DUSP10 Dual specificity protein phosphatase 10, Homo sapiens

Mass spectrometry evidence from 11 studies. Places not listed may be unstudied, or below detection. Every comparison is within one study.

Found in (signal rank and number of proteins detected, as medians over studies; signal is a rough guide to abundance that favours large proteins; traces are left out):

- SK-MEL-2 cells [rank 3400 of 6600 (1 study)]
- MelJuSo cells [rank 4000 of 6700 (1 study)]

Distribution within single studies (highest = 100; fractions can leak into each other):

- SUM149PT cells 100, HCC1143 cells 65, MDA-MB-157 cells 54, HCC1419 cells 52, down to CAL-51 cells 39

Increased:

- human A431 epidermoid carcinoma cells; gefitinib (48 h) vs untreated, both with control siRNA: 1.3-fold (n=3)
- primary B cells isolated from human peripheral blood and cultured; EBV infection (2 days) vs uninfected: 2.2-fold (n=3)
- primary B cells isolated from human peripheral blood and cultured; EBV infection (4 days) vs uninfected: 1.8-fold (n=3)
- primary B cells isolated from human peripheral blood and cultured; EBV infection (7 days) vs uninfected: 2.4-fold (n=3)
- primary B cells isolated from human peripheral blood and cultured; EBV infection (14 days) vs uninfected: 2.3-fold (n=3)
- human Calu-3 lung adenocarcinoma cells; alpha variant SARS-CoV-2 (7 days) vs not infected: 1.4-fold (n=3)
- human iPSC-derived cells carrying doxycycline-inducible NGN2, cultured feeder-free; day 14 of neuronal induction vs undifferentiated iPSCs: quantified only in Day 14 neurons (n=3)
- human LNCaP cells; compound T (48 h) vs DMSO: 2.5-fold (n=3)

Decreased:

- proliferative early-passage human IMR90 lung fibroblasts; Inflachromene (5 days) vs untreated: 1.8-fold (n=3)
- proliferative early-passage human IMR90 lung fibroblasts; DMAG-17 (3 days) vs untreated: 1.6-fold (n=3)
- proliferative early-passage human IMR90 lung fibroblasts; serum starvation (0.01% FBS, 1 day) vs complete medium: 2.4-fold (n=3)
- human induced pluripotent stem cells 201B7 vs human dermal fibroblasts HDF1388 in culture; iPSC 201B7 vs parental dermal fibroblasts: quantified only in Fibroblasts (n=3)
- human K029A melanoma cells; chronic BRAF-inhibitor resistant vs parental, both DMSO-treated: 4.4-fold (n=3)